## Mediator of RNA polymerase II transcription subunit 8 (MED8) in Arabidopsis thaliana

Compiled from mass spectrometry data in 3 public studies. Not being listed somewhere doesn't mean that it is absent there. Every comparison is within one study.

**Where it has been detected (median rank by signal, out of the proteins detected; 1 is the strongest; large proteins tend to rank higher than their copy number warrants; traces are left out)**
- whole plant [rank 4600 of 10000 (1 study)]

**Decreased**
- Arabidopsis thaliana cell suspension cultures | light-grown vs dark-grown | quantified only in dark (n=4)

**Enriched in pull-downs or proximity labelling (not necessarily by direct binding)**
- streptavidin-enriched biotinylated proteins from aerial parts of estradiol-induced transgenic Arabidopsis thaliana plants | MKK2-TurboID pull-down vs TurboID alone | quantified only in MKK2-TurboID (n=3)